# Whole-cell proteome of mouse embryonic stem cells grown in serum + LIF [1-431 of 5609]

Mouse embryonic stem cells of the 46C line were cultured in conventional serum plus LIF, in which they self-renew but form a heterogeneous population with some cells primed toward differentiation. Whole-cell lysates were analysed by mass spectrometry after SILAC labelling, and protein amounts were estimated from intensity-based absolute quantification.

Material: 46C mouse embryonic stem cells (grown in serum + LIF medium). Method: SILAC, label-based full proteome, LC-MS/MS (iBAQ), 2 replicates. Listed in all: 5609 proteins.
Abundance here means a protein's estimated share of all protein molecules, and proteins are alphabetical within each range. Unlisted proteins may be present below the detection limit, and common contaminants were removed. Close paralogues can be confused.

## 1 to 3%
- H2bc12/H2bc7/Hist1h2bp/… Histone H2B type 1-K
- H3-3a/H3c2/H3c1/… Histone H3.3
- H4c1 Histone H4
- Ppia Peptidyl-prolyl cis-trans isomerase A
- Rpl23a Large ribosomal subunit protein uL23

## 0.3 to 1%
- Actg1 Actin, cytoplasmic 2
- Calm3/Calm2/Calm1/… Calmodulin-3
- Cfl1 Cofilin-1
- Coq6 Ubiquinone biosynthesis monooxygenase COQ6, mitochondrial
- Eef1a1 Elongation factor 1-alpha 1
- Eno1 Alpha-enolase
- Gapdh Glyceraldehyde-3-phosphate dehydrogenase
- H1-3 Histone H1.3
- H1-5 Histone H1.5
- Hist1h2ap/Hist1h2ao/Hist1h2an/… Histone H2A type 1-P
- Hnrnpd Heterogeneous nuclear ribonucleoprotein D0
- Hsp90aa1 Heat shock protein HSP 90-alpha
- Hsp90ab1 Heat shock protein HSP 90-beta
- Hspa8 Heat shock cognate 71 kDa protein
- Hspe1 10 kDa heat shock protein, mitochondrial
- Ldha L-lactate dehydrogenase A chain
- Ncl Nucleolin
- Npm1 Nucleophosmin
- Pfn1 Profilin-1
- Pkm Pyruvate kinase PKM
- Prdx1 Peroxiredoxin-1
- Ptma Prothymosin alpha
- Rack1 Small ribosomal subunit protein RACK1
- Ran/Rasl2-9 GTP-binding nuclear protein Ran
- Ranbp1 Ran-specific GTPase-activating protein
- Rpl12 Large ribosomal subunit protein uL11
- Rpl13 Large ribosomal subunit protein eL13
- Rpl13a Large ribosomal subunit protein uL13
- Rpl18 Large ribosomal subunit protein eL18
- Rpl22 Large ribosomal subunit protein eL22
- Rpl26 Large ribosomal subunit protein uL24
- Rpl27 Large ribosomal subunit protein eL27
- Rpl35 Large ribosomal subunit protein uL29
- Rpl35a Large ribosomal subunit protein eL33
- Rpl36 Large ribosomal subunit protein eL36
- Rpl38 Large ribosomal subunit protein eL38
- Rpl7 Large ribosomal subunit protein uL30
- Rpl7a Large ribosomal subunit protein eL8
- Rplp2 Large ribosomal subunit protein P2
- Rps11 Small ribosomal subunit protein uS17
- Rps12 Small ribosomal subunit protein eS12
- Rps14 Small ribosomal subunit protein uS11
- Rps15a Small ribosomal subunit protein uS8
- Rps16 Small ribosomal subunit protein uS9
- Rps18 Small ribosomal subunit protein uS13
- Rps19 Small ribosomal subunit protein eS19
- Rps20 Small ribosomal subunit protein uS10
- Rps21 Small ribosomal subunit protein eS21
- Rps25 Small ribosomal subunit protein eS25
- Rps27a/Uba52/Ubb/… Ubiquitin-ribosomal protein eS31 fusion protein
- Rps27l Small ribosomal subunit protein eS27-like
- Rps28 Small ribosomal subunit protein eS28
- Rps29 Small ribosomal subunit protein uS14
- Rps3 Small ribosomal subunit protein uS3
- Rps6 Small ribosomal subunit protein eS6
- Rps8 Small ribosomal subunit protein eS8
- Rps9 Small ribosomal subunit protein uS4
- Rpsa Small ribosomal subunit protein uS2
- Set Protein SET
- Sumo2 Small ubiquitin-related modifier 2
- Tmsb4x Thymosin beta-4
- Tuba1c Tubulin alpha-1C chain
- Ywhae 14-3-3 protein epsilon

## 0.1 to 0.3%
- Aldoa Fructose-bisphosphate aldolase A
- Anp32a Acidic leucine-rich nuclear phosphoprotein 32 family member A
- Atp5f1a ATP synthase F(1) complex subunit alpha, mitochondrial
- Atp5f1b ATP synthase F(1) complex catalytic subunit beta, mitochondrial
- Atp5f1e ATP synthase F(1) complex subunit epsilon, mitochondrial
- Atp5me ATP synthase F(0) complex subunit e, mitochondrial
- Atp5pf ATP synthase peripheral stalk subunit F6, mitochondrial
- Banf1 Barrier-to-autointegration factor
- Btf3 Transcription factor BTF3
- Cacybp Calcyclin-binding protein
- Cct2 T-complex protein 1 subunit beta
- Cct3 T-complex protein 1 subunit gamma
- Cct5 T-complex protein 1 subunit epsilon
- Cct6a T-complex protein 1 subunit zeta
- Cct7 T-complex protein 1 subunit eta
- Cct8 T-complex protein 1 subunit theta
- Ckb Creatine kinase B-type
- Cyb5r3 NADH-cytochrome b5 reductase 3
- Ddx39a ATP-dependent RNA helicase DDX39A
- Ddx5 Probable ATP-dependent RNA helicase DDX5
- Eef1b Elongation factor 1-beta
- Eef1d Elongation factor 1-delta
- Eef1g Elongation factor 1-gamma
- Eef2 Elongation factor 2
- Eif2s1 Eukaryotic translation initiation factor 2 subunit 1
- Eif2s2 Eukaryotic translation initiation factor 2 subunit 2
- Eif4a1 Eukaryotic initiation factor 4A-I
- Eif5a Eukaryotic translation initiation factor 5A-1
- Elob Elongin-B
- Fabp3 Fatty acid-binding protein, heart
- Fkbp4 Peptidyl-prolyl cis-trans isomerase FKBP4
- Fus RNA-binding protein FUS
- Gsta4 Glutathione S-transferase A4
- H1-1 Histone H1.1
- H1-2 Histone H1.2
- Hmgb2 High mobility group protein B2
- Hnrnpa0 Heterogeneous nuclear ribonucleoprotein A0
- Hnrnpa2b1 Heterogeneous nuclear ribonucleoproteins A2/B1
- Hnrnpa3 Heterogeneous nuclear ribonucleoprotein A3
- Hnrnpab Heterogeneous nuclear ribonucleoprotein A/B
- Hnrnpf Heterogeneous nuclear ribonucleoprotein F
- Hnrnpk Heterogeneous nuclear ribonucleoprotein K
- Hsp90b1 Endoplasmin
- Hspa5 Endoplasmic reticulum chaperone BiP
- Hspb1 Heat shock protein beta-1
- Hspd1 60 kDa heat shock protein, mitochondrial
- Impdh2 Inosine-5'-monophosphate dehydrogenase 2
- Ldhb L-lactate dehydrogenase B chain
- Lmnb1 Lamin-B1
- Mdh2 Malate dehydrogenase, mitochondrial
- Mif Macrophage migration inhibitory factor
- Myl6 Myosin light polypeptide 6
- Naca Nascent polypeptide-associated complex subunit alpha
- Nasp Nuclear autoantigenic sperm protein
- Nme1 Nucleoside diphosphate kinase A
- Nono Non-POU domain-containing octamer-binding protein
- Pa2g4 Proliferation-associated protein 2G4
- Paics Bifunctional phosphoribosylaminoimidazole carboxylase/phosphoribosylaminoimidazole succinocarboxamide synthetase
- Park7 Parkinson disease protein 7 homolog
- Pcna Proliferating cell nuclear antigen
- Pebp1 Phosphatidylethanolamine-binding protein 1
- Pgam1 Phosphoglycerate mutase 1
- Pgk1 Phosphoglycerate kinase 1
- Polr2h DNA-directed RNA polymerases I, II, and III subunit RPABC3
- Ppib Peptidyl-prolyl cis-trans isomerase B
- Prdx6 Peroxiredoxin-6
- Psma4 Proteasome subunit alpha type-4
- Psmd8 26S proteasome non-ATPase regulatory subunit 8
- Ptges3 Prostaglandin E synthase 3
- Rab1b Ras-related protein Rab-1B
- Rab6a Ras-related protein Rab-6A
- Rpl10 Large ribosomal subunit protein uL16
- Rpl10a Large ribosomal subunit protein uL1
- Rpl11 Large ribosomal subunit protein uL5
- Rpl14 Large ribosomal subunit protein eL14
- Rpl15 Large ribosomal subunit protein eL15
- Rpl17 Large ribosomal subunit protein uL22
- Rpl18a Large ribosomal subunit protein eL20
- Rpl19 Large ribosomal subunit protein eL19
- Rpl21 Large ribosomal subunit protein eL21
- Rpl23 Large ribosomal subunit protein uL14
- Rpl24 Large ribosomal subunit protein eL24
- Rpl27a Large ribosomal subunit protein uL15
- Rpl28 Large ribosomal subunit protein eL28
- Rpl3 Large ribosomal subunit protein uL3
- Rpl30 Large ribosomal subunit protein eL30
- Rpl31 Large ribosomal subunit protein eL31
- Rpl32 Large ribosomal subunit protein eL32
- Rpl34 Large ribosomal subunit protein eL34
- Rpl36a Large ribosomal subunit protein eL42
- Rpl4 Large ribosomal subunit protein uL4
- Rpl5 Large ribosomal subunit protein uL18
- Rpl6 Large ribosomal subunit protein eL6
- Rpl8 Large ribosomal subunit protein uL2
- Rpl9 Large ribosomal subunit protein uL6
- Rplp0 Large ribosomal subunit protein uL10
- Rps13 Small ribosomal subunit protein uS15
- Rps17 Small ribosomal subunit protein eS17
- Rps2 Small ribosomal subunit protein uS5
- Rps24 Small ribosomal subunit protein eS24
- Rps26 Small ribosomal subunit protein eS26
- Rps3a Small ribosomal subunit protein eS1
- Rps4x Small ribosomal subunit protein eS4
- Rps5 Small ribosomal subunit protein uS7
- Rps7 Small ribosomal subunit protein eS7
- Serbp1 SERPINE1 mRNA-binding protein 1
- Slc25a5 ADP/ATP translocase 2
- Snrpd2 Small nuclear ribonucleoprotein Sm D2
- Sod1 Superoxide dismutase [Cu-Zn]
- Srsf1 Serine/arginine-rich splicing factor 1
- Srsf2 Serine/arginine-rich splicing factor 2
- St13 Hsc70-interacting protein
- Stip1 Stress-induced-phosphoprotein 1
- Stmn2 Stathmin-2
- Sub1 Activated RNA polymerase II transcriptional coactivator p15
- Syncrip Heterogeneous nuclear ribonucleoprotein Q
- Tcp1 T-complex protein 1 subunit alpha
- Tkt Transketolase
- Tma7 Translation machinery-associated protein 7
- Tpm3 Tropomyosin alpha-3 chain
- Tpt1 Translationally-controlled tumor protein
- Trim28 Transcription intermediary factor 1-beta
- Tubb4b/Tubb4a Tubulin beta-4B chain
- Tubb5 Tubulin beta-5 chain
- Txn Thioredoxin
- U2af1/U2af1l4 Splicing factor U2AF 35 kDa subunit
- Vcp Transitional endoplasmic reticulum ATPase
- Ywhaq 14-3-3 protein theta
- Ywhaz 14-3-3 protein zeta/delta

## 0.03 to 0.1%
- Aars1 Alanine--tRNA ligase, cytoplasmic
- Abce1 ATP-binding cassette sub-family E member 1
- Aco2 Aconitate hydratase, mitochondrial
- Acp1 Low molecular weight phosphotyrosine protein phosphatase
- Actn1 Alpha-actinin-1
- Actr2 Actin-related protein 2
- Adh5 Alcohol dehydrogenase class-3
- Ahcy Adenosylhomocysteinase
- Ak2 Adenylate kinase 2, mitochondrial
- Akr1b1 Aldo-keto reductase family 1 member B1
- Aldh2 Aldehyde dehydrogenase, mitochondrial
- Anp32b Acidic leucine-rich nuclear phosphoprotein 32 family member B
- Anp32e Acidic leucine-rich nuclear phosphoprotein 32 family member E
- Aprt Adenine phosphoribosyltransferase
- Arf1/Arf3/Arf2 ADP-ribosylation factor 1
- Arf4 ADP-ribosylation factor 4
- Arhgdia Rho GDP-dissociation inhibitor 1
- Arpc4 Actin-related protein 2/3 complex subunit 4
- Asns Asparagine synthetase [glutamine-hydrolyzing]
- Ass1 Argininosuccinate synthase
- Atox1 Copper transport protein ATOX1
- Atp5f1d ATP synthase F(1) complex subunit delta, mitochondrial
- Atp5pd ATP synthase peripheral stalk subunit d, mitochondrial
- Bax Apoptosis regulator BAX
- Bub3 Mitotic checkpoint protein BUB3
- Calr Calreticulin
- Canx Calnexin
- Caprin1 Caprin-1
- Capzb F-actin-capping protein subunit beta
- Cbx3 Chromobox protein homolog 3
- Cbx5 Chromobox protein homolog 5
- Cct4 T-complex protein 1 subunit delta
- Cdc37 Hsp90 co-chaperone Cdc37
- Cdk1 Cyclin-dependent kinase 1
- Chchd2 Coiled-coil-helix-coiled-coil-helix domain-containing protein 2
- Chmp2a Charged multivesicular body protein 2a
- Clta Clathrin light chain A
- Copz1 Coatomer subunit zeta-1
- Cotl1 Coactosin-like protein
- Cox4i1 Cytochrome c oxidase subunit 4 isoform 1, mitochondrial
- Cox5a Cytochrome c oxidase subunit 5A, mitochondrial
- Cox6b1 Cytochrome c oxidase subunit 6B1
- Cox6c Cytochrome c oxidase subunit 6C
- Cox7a2 Cytochrome c oxidase subunit 7A2, mitochondrial
- Cs Citrate synthase, mitochondrial
- Cse1l Exportin-2
- Csnk2a1 Casein kinase II subunit alpha
- Cycs Cytochrome c, somatic
- Dars1 Aspartate--tRNA ligase, cytoplasmic
- Ddb1 DNA damage-binding protein 1
- Ddx21 Nucleolar RNA helicase 2
- Ddx3y ATP-dependent RNA helicase DDX3Y
- Dpy30 Protein dpy-30 homolog
- Dstn Destrin
- Eif1 Eukaryotic translation initiation factor 1
- Eif1ax Eukaryotic translation initiation factor 1A, X-chromosomal
- Eif2s3x Eukaryotic translation initiation factor 2 subunit 3, X-linked
- Eif3a Eukaryotic translation initiation factor 3 subunit A
- Eif3b Eukaryotic translation initiation factor 3 subunit B
- Eif3e Eukaryotic translation initiation factor 3 subunit E
- Eif3j2/Eif3j1 Eukaryotic translation initiation factor 3 subunit J-B
- Eif3k Eukaryotic translation initiation factor 3 subunit K
- Eif3l Eukaryotic translation initiation factor 3 subunit L
- Eif4a3 Eukaryotic initiation factor 4A-III
- Eif4h Eukaryotic translation initiation factor 4H
- Eif6 Eukaryotic translation initiation factor 6
- Elavl1 ELAV-like protein 1
- Erh Enhancer of rudimentary homolog
- Etf1 Eukaryotic peptide chain release factor subunit 1
- Etfb Electron transfer flavoprotein subunit beta
- Fabp5 Fatty acid-binding protein 5
- Fbl rRNA 2'-O-methyltransferase fibrillarin
- Fkbp1a Peptidyl-prolyl cis-trans isomerase FKBP1A
- Fkbp3 Peptidyl-prolyl cis-trans isomerase FKBP3
- Fubp1 Far upstream element-binding protein 1
- Fxr1 RNA-binding protein FXR1
- Gart Trifunctional purine biosynthetic protein adenosine-3
- Gdi2 Rab GDP dissociation inhibitor beta
- Gfus GDP-L-fucose synthase
- Glo1 Lactoylglutathione lyase
- Glud1 Glutamate dehydrogenase 1, mitochondrial
- Got1 Aspartate aminotransferase, cytoplasmic
- Got2 Aspartate aminotransferase, mitochondrial
- Grpel1 GrpE protein homolog 1, mitochondrial
- H1-4 Histone H1.4
- Hdgf Hepatoma-derived growth factor
- Hint1 Adenosine 5'-monophosphoramidase HINT1
- Hmgb1 High mobility group protein B1
- Hnrnpa1 Heterogeneous nuclear ribonucleoprotein A1
- Hnrnpc Heterogeneous nuclear ribonucleoproteins C1/C2
- Hnrnpdl Heterogeneous nuclear ribonucleoprotein D-like
- Hnrnpl Heterogeneous nuclear ribonucleoprotein L
- Hnrnpm Heterogeneous nuclear ribonucleoprotein M
- Hnrnpu Heterogeneous nuclear ribonucleoprotein U
- Hspa4 Heat shock 70 kDa protein 4
- Hspa9 Stress-70 protein, mitochondrial
- Ifitm2 Interferon-induced transmembrane protein 2
- Igf2bp1 Insulin-like growth factor 2 mRNA-binding protein 1
- Kars1 Lysine--tRNA ligase
- Khdrbs1 KH domain-containing, RNA-binding, signal transduction-associated protein 1
- Kpna2 Importin subunit alpha-1
- Kpnb1 Importin subunit beta-1
- L1td1 LINE-1 type transposase domain-containing protein 1
- Lamtor4 Ragulator complex protein LAMTOR4
- Lbr Delta(14)-sterol reductase LBR
- Lrrc59 Leucine-rich repeat-containing protein 59
- Lsm3 U6 snRNA-associated Sm-like protein LSm3
- Lsm6 U6 snRNA-associated Sm-like protein LSm6
- Lzic Protein LZIC
- Magoh/Magohb Protein mago nashi homolog
- Manf Mesencephalic astrocyte-derived neurotrophic factor
- Mapk1 Mitogen-activated protein kinase 1
- Mars1 Methionine--tRNA ligase, cytoplasmic
- Mat2a S-adenosylmethionine synthase isoform type-2
- Mcm2 DNA replication licensing factor MCM2
- Mcm3 DNA replication licensing factor MCM3
- Mcm4 DNA replication licensing factor MCM4
- Mdh1 Malate dehydrogenase, cytoplasmic
- Mix23 Protein MIX23
- Msh2 DNA mismatch repair protein Msh2
- Mtco2 Cytochrome c oxidase subunit 2
- Mthfd1 C-1-tetrahydrofolate synthase, cytoplasmic
- Myl12b/Myl9 Myosin regulatory light chain 12B
- Naa50 N-alpha-acetyltransferase 50
- Nap1l1 Nucleosome assembly protein 1-like 1
- Nars1 Asparagine--tRNA ligase, cytoplasmic
- Nedd4 E3 ubiquitin-protein ligase NEDD4
- Nop56 Nucleolar protein 56
- Nop58 Nucleolar protein 58
- Npm3 Nucleoplasmin-3
- Nsun2 RNA cytosine C(5)-methyltransferase NSUN2
- Nudc Nuclear migration protein nudC
- Nutf2 Nuclear transport factor 2
- P4hb Protein disulfide-isomerase
- Pabpc1 Polyadenylate-binding protein 1
- Pabpn1 Polyadenylate-binding protein 2
- Pcbp2 Poly(rC)-binding protein 2
- Pdap1 28 kDa heat- and acid-stable phosphoprotein
- Pdcd5 Programmed cell death protein 5
- Pdha1 Pyruvate dehydrogenase E1 component subunit alpha, somatic form, mitochondrial
- Pdia3 Protein disulfide-isomerase A3
- Pdia4 Protein disulfide-isomerase A4
- Pdia6 Protein disulfide-isomerase A6
- Pfdn1 Prefoldin subunit 1
- Pfdn6 Prefoldin subunit 6
- Pgrmc2 Membrane-associated progesterone receptor component 2
- Phb1 Prohibitin 1
- Phb2 Prohibitin-2
- Phgdh D-3-phosphoglycerate dehydrogenase
- Ppa1 Inorganic pyrophosphatase
- Ppid Peptidyl-prolyl cis-trans isomerase D
- Ppil1 Peptidyl-prolyl cis-trans isomerase-like 1
- Ppp2r1a Serine/threonine-protein phosphatase 2A 65 kDa regulatory subunit A alpha isoform
- Prdx2 Peroxiredoxin-2
- Prdx4 Peroxiredoxin-4
- Prkcsh Glucosidase 2 subunit beta
- Prmt1 Protein arginine N-methyltransferase 1
- Prpf19 Pre-mRNA-processing factor 19
- Psat1 Phosphoserine aminotransferase
- Psma3 Proteasome subunit alpha type-3
- Psma5 Proteasome subunit alpha type-5
- Psma7 Proteasome subunit alpha type-7
- Psmb2 Proteasome subunit beta type-2
- Psmb3 Proteasome subunit beta type-3
- Psmb6 Proteasome subunit beta type-6
- Psmc2 26S proteasome regulatory subunit 7
- Psmc5 26S proteasome regulatory subunit 8
- Psmd13 26S proteasome non-ATPase regulatory subunit 13
- Psmd3 26S proteasome non-ATPase regulatory subunit 3
- Ptbp1 Polypyrimidine tract-binding protein 1
- Rab11b/Rab11a Ras-related protein Rab-11B
- Rab18 Ras-related protein Rab-18
- Rab5c Ras-related protein Rab-5C
- Rab7a Ras-related protein Rab-7a
- Rac1/Rac3/Rac2 Ras-related C3 botulinum toxin substrate 1
- Rad23b UV excision repair protein RAD23 homolog B
- Raly RNA-binding protein Raly
- Rars1 Arginine--tRNA ligase, cytoplasmic
- Rbbp7 Histone-binding protein RBBP7
- Rbm8a RNA-binding protein 8A
- Rbx1 E3 ubiquitin-protein ligase RBX1
- Rcc2 Protein RCC2
- Rhoa Transforming protein RhoA
- Rpl37a Large ribosomal subunit protein eL43
- Rtcb RNA-splicing ligase RtcB homolog
- Ruvbl1 RuvB-like 1
- Ruvbl2 RuvB-like 2
- S100a6 Protein S100-A6
- Sae1 SUMO-activating enzyme subunit 1
- Sarnp SAP domain-containing ribonucleoprotein
- Sars1 Serine--tRNA ligase, cytoplasmic
- Sec61b Protein transport protein Sec61 subunit beta
- Sfn 14-3-3 protein sigma
- Sfpq Splicing factor, proline- and glutamine-rich
- Slc25a3 Solute carrier family 25 member 3
- Slc2a3 Solute carrier family 2, facilitated glucose transporter member 3
- Snrnp70 U1 small nuclear ribonucleoprotein 70 kDa
- Snrpa U1 small nuclear ribonucleoprotein A
- Snrpd1 Small nuclear ribonucleoprotein Sm D1
- Snrpd3 Small nuclear ribonucleoprotein Sm D3
- Snrpf Small nuclear ribonucleoprotein F
- Snu13 NHP2-like protein 1
- Srm Spermidine synthase
- Srsf3 Serine/arginine-rich splicing factor 3
- Srsf5 Serine/arginine-rich splicing factor 5
- Srsf6 Serine/arginine-rich splicing factor 6
- Srsf7 Serine/arginine-rich splicing factor 7
- Ssb Lupus La protein homolog
- Ssrp1 FACT complex subunit SSRP1
- Swi5 DNA repair protein SWI5 homolog
- Taldo1 Transaldolase
- Tardbp TAR DNA-binding protein 43
- Tbca Tubulin-specific chaperone A
- Tcea1 Transcription elongation factor A protein 1
- Timm13 Mitochondrial import inner membrane translocase subunit Tim13
- Tomm22 Mitochondrial import receptor subunit TOM22 homolog
- Top2a DNA topoisomerase 2-alpha
- Uba2 SUMO-activating enzyme subunit 2
- Ube2d3/Ube2d2 Ubiquitin-conjugating enzyme E2 D3
- Ube2n Ubiquitin-conjugating enzyme E2 N
- Ube2v1 Ubiquitin-conjugating enzyme E2 variant 1
- Upp1 Uridine phosphorylase 1
- Uqcrc1 Cytochrome b-c1 complex subunit 1, mitochondrial
- Utf1 Undifferentiated embryonic cell transcription factor 1
- Vat1 Synaptic vesicle membrane protein VAT-1 homolog
- Vbp1 Prefoldin subunit 3
- Vdac1 Non-selective voltage-gated ion channel VDAC1
- Vdac2 Non-selective voltage-gated ion channel VDAC2
- Vim Vimentin
- Yars1 Tyrosine--tRNA ligase, cytoplasmic
- Ybx3 Y-box-binding protein 3
- Ywhab 14-3-3 protein beta/alpha
- Ywhag 14-3-3 protein gamma
- Ywhah 14-3-3 protein eta

The most abundant proteins are histones, ribosomal proteins, glycolytic enzymes (Eno1, Pkm, Gapdh, Ldha), cyclophilin A and the Hsp90 and Hsc70 chaperones, the usual profile of rapidly growing cultured cells.